## Pde8 High affinity cAMP-specific and IBMX-insensitive 3',5'-cyclic phosphodiesterase 8, Drosophila melanogaster

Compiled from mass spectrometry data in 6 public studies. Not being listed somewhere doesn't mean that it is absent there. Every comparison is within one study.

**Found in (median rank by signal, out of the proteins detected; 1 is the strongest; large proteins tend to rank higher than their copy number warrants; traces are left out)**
head  no. 2200 of 5300 (3 studies, 2200 to 2600)
prepupa  no. 4100 of 6900 (1 study)

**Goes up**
P. entomophila infection (6 h) vs uninfected — dissected guts of adult male Drosophila melanogaster — 1.7× (n=5)
P. entomophila infection (16 h) vs uninfected — dissected guts of adult male Drosophila melanogaster — 2.2× (n=5)
P. entomophila infection (16 h) vs uninfected — dissected guts of adult female Drosophila melanogaster — 2.6× (n=5)

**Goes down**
salm knockdown vs wild type — indirect flight muscles of adult Drosophila melanogaster — 8.9× (n=2)